Title: Smarca5 – SWI/SNF related, matrix associated, actin dependent regulator of chromatin, subfamily a, member 5, Rattus norvegicus

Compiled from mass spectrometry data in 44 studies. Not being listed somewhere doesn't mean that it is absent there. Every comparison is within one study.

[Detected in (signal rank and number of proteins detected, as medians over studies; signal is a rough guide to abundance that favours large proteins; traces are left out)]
* R28 cells — no. 44 of 4200 (1 study)
* heart primordium — no. 320 of 7200 (1 study)
* primitive heart tube — no. 510 of 7100 (1 study)
* INS-1 cells — no. 470 of 5000 (1 study)
* thymus — no. 420 of 3800 (1 study)
* astrocytes — no. 590 of 3700 (1 study)
* neurointermediate lobe of pituitary — no. 920 of 7400 (2 studies, 850 to 990)
* spermatocytes — no. 830 of 4300 (1 study)
* INS-1E cells — no. 1100 of 6300 (2 studies, 540 to 1700)
* oligodendrocyte precursor cells — no. 840 of 3400 (1 study)
* spermatids — no. 980 of 4200 (1 study)
* PC12 cells — no. 1200 of 3600 (1 study)
* glomerulus — no. 1700 of 6200 (1 study)
* NR8383 cells — no. 1700 of 6000 (1 study)
* kidney tubules — no. 1800 of 5900 (1 study)
* Sertoli cells — no. 1500 of 4400 (1 study)
* ovary — no. 1100 of 2400 (1 study)
* testis — no. 1600 of 4400 (2 studies, 1200 to 2100)
* cardiomyocytes — no. 1800 of 4800 (2 studies, 740 to 2800)
* heart — no. 1900 of 5500 (4 studies, 500 to 2800)
* cardiomyocyte-neuron co-culture — no. 1300 of 2500 (1 study)
* RCS cells — no. 1500 of 3400 (1 study)
* cortical neurons — no. 1900 of 4700 (1 study)
* kidney — no. 2600 of 7300 (3 studies, 2200 to 3600)
* bone marrow mesenchymal stromal cells — no. 2700 of 7300 (1 study)
* lung — no. 2800 of 7600 (2 studies, 2100 to 3400)
* atrial cardiomyocytes — no. 2100 of 4400 (1 study)
* frontal cortex — no. 2800 of 6700 (1 study)
* hippocampus — no. 2900 of 6800 (4 studies, 2300 to 5100)
* cerebellum molecular layer — no. 2600 of 5100 (1 study)
* brain — no. 3200 of 6100 (2 studies, 2400 to 3900)
* nucleus accumbens — no. 3200 of 5900 (2 studies, 2500 to 4000)
* medial prefrontal cortex — no. 2900 of 4500 (1 study)
* cerebellar white matter — no. 3200 of 4900 (1 study)
* submandibular gland — no. 3200 of 4700 (1 study)
* trigeminal ganglion — no. 3300 of 4800 (1 study)
* right atrium — no. 3800 of 5700 (1 study)
* left atrium — no. 3800 of 5600 (1 study)
* cultured neuronal cells — no. 4200 of 6300 (1 study)

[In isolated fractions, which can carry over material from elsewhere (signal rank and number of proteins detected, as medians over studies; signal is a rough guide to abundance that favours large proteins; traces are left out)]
* L6 myoblasts, membranes — no. 360 of 6200 (1 study)
* INS-1E cells, nucleus — no. 570 of 9300 (1 study)
* INS-1E cells, membranes — no. 1600 of 9300 (1 study)

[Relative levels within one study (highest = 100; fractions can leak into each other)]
* testis 100, lung 42, kidney 32, skeletal muscle 25
* fractions of INS-1E cells: nucleus 100, membranes 17, whole 16, cytoplasm 1

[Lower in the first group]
* 3 days of differentiation vs undifferentiated myoblasts — membrane-enriched fraction of rat L6 myoblast cell line differentiated into myotubes — 1.3x (n=3)
* 7-day myotubes vs undifferentiated myoblasts — membrane-enriched fraction of rat L6 myoblast cell line differentiated into myotubes — 1.5x (n=3)

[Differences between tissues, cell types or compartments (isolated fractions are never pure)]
* defect callus with scaffold vs contralateral bone, diabetic rats, 21 days — femoral bone tissue of rats — 1.8x lower (n=4)
* cytoplasm vs total lysate — Rattus norvegicus INS-1E cells — 17x lower (n=3)
* nucleus vs total lysate — Rattus norvegicus INS-1E cells — 5.7x higher (n=3)
* testis vs kidney — Rattus norvegicus — 3.3x higher (n=4)